RHTO_01784, 3-hydroxyisobutyrate dehydrogenase, Rhodotorula toruloides

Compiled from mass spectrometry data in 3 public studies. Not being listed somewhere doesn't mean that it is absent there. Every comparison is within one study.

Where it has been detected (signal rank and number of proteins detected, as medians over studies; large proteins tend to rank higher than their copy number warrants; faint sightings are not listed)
- cultured cells; #710 of 2800 (3 studies, 430 to 1100)

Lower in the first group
- 120 h stationary phase vs 48 h exponential phase [Rhodotorula toruloides cells grown on xylose in batch bioreactors]: 1.8× (n=3)
- 168 h late stationary phase vs 48 h exponential phase [Rhodotorula toruloides cells grown on xylose in batch bioreactors]: 2× (n=3)